# Mitochondrial ribosomal protein S36 (Mrps36), Rattus norvegicus [M0R776]

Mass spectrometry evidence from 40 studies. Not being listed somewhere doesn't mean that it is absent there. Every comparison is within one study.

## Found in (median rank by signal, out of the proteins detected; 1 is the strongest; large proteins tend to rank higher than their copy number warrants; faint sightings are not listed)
  left ventricle | no. 240 of 5400 (1 study)
  right ventricle | no. 320 of 5300 (1 study)
  right atrium | no. 420 of 5700 (1 study)
  left atrium | no. 450 of 5600 (1 study)
  heart left ventricle | no. 420 of 2800 (3 studies, 340 to 980)
  heart | no. 370 of 2100 (8 studies, middle half 320 to 620)
  Sertoli cells | no. 860 of 4400 (1 study)
  nucleus accumbens | no. 970 of 4600 (1 study)
  cultured neuronal cells | no. 1300 of 6300 (1 study)
  plantaris muscle | no. 560 of 1100 (1 study)
  hippocampus | no. 1100 of 4400 (5 studies, 590 to 2700)
  neocortex | no. 1000 of 3300 (1 study)
  spinal dorsal horn | no. 730 of 1700 (1 study)
  liver | no. 1100 of 3500 (4 studies, 320 to 1500)
  medial prefrontal cortex | no. 1700 of 4500 (1 study)
  medial amygdala | no. 1800 of 4500 (1 study)
  spermatocytes | no. 1800 of 4300 (1 study)
  PC12 cells | no. 1700 of 3600 (1 study)
  cortical neurons | no. 2100 of 4700 (1 study)
  spermatids | no. 2100 of 4200 (1 study)
  thymus | no. 2100 of 3800 (1 study)
  R28 cells | no. 2300 of 4200 (1 study)
  cardiomyocytes | no. 2300 of 4200 (2 studies, 2100 to 2600)
  INS-1 cells | no. 2700 of 4600 (1 study)
  frontal cortex | no. 3000 of 5800 (2 studies, 1600 to 4500)
  neurointermediate lobe of pituitary | no. 3800 of 7800 (1 study)

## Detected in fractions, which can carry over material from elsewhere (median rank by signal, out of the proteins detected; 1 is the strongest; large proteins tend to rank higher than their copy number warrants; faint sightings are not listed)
  brain, synaptic vesicles | no. 720 of 3200 (1 study)

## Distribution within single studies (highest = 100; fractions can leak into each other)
  left ventricle 100, right ventricle 70, left atrium 37, right atrium 34

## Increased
  membrane-enriched fraction of rat L6 myoblast cell line differentiated into myotubes | 7-day myotubes vs undifferentiated myoblasts | 1.7x (n=3)

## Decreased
  neonatal rat ventricular myocytes in culture | Tbx18 transduction vs GFP transduction | 1.7x (n=5)

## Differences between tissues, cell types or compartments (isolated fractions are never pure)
  Rattus norvegicus brain | synaptic vesicle fraction vs synaptosome fraction | 14x lower (n=3)
  heart tissue of rats | left atrium vs left ventricle | 2.7x lower (n=3)
  heart tissue of rats | right atrium vs right ventricle | 1.7x lower (n=3)